Macaca mulatta USP14, Ubiquitin carboxyl-terminal hydrolase

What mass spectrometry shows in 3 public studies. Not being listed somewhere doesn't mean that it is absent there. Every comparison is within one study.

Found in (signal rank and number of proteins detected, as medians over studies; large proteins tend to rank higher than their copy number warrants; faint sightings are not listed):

- pituitary gland | #940 of 7200 (1 study)
- aortic arch | #790 of 4800 (1 study)
- thymus | #950 of 6800 (1 study)
- femoral vein | #670 of 3300 (1 study)
- adrenal gland | #1000 of 7100 (1 study)
- skin of back | #900 of 5300 (1 study)
- skeletal muscle | #570 of 2000 (1 study)
- frontal pole | #1000 of 6000 (1 study)
- supramarginal gyrus | #1000 of 6200 (1 study)
- cecum | #1100 of 6500 (1 study)
- uterus | #980 of 4800 (1 study)
- thyroid gland | #1000 of 5000 (1 study)
- hippocampus | #1100 of 5800 (1 study)
- femoral artery | #890 of 3500 (1 study)
- hypothalamus | #1200 of 6100 (1 study)
- carotid artery | #1000 of 4500 (1 study)
- ovary | #1000 of 4400 (1 study)
- spleen | #1200 of 6400 (1 study)
- duodenum | #1300 of 5900 (1 study)
- ileocecum | #1300 of 5300 (1 study)
- seminal plasma | #730 of 1600 (1 study)
- superior temporal gyrus | #1400 of 6000 (1 study)
- lung | #1500 of 6200 (1 study)
- pancreas | #1400 of 5300 (1 study)
- kidney | #1500 of 5900 (1 study)
- heart | #1300 of 3300 (1 study)
- entorhinal cortex | #830 of 1300 (1 study)
- liver | #1700 of 4900 (1 study)
- fallopian tube | #2000 of 6400 (1 study)
- stomach | #2100 of 6600 (1 study)